## I79_007796, Calmodulin, Cricetulus griseus [G3HBG8]

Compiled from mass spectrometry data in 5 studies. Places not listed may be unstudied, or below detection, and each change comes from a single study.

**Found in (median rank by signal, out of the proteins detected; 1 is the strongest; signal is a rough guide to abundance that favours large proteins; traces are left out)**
- CHO-K1 cells	rank 640 of 4400 (3 studies, 400 to 860)

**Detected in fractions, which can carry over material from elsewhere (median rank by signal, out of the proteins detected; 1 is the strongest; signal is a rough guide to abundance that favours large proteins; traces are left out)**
- CHO cells, subcellular fractions pooled	rank 98 of 4600 (1 study)
- CHO cells, culture medium	rank 120 of 1400 (1 study)

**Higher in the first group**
- stationary phase (168 h) vs exponential growth phase (96 h), in non-antibody-producing CHO-K1GS cells grown in shake-flask culture: 1.7× (n=4)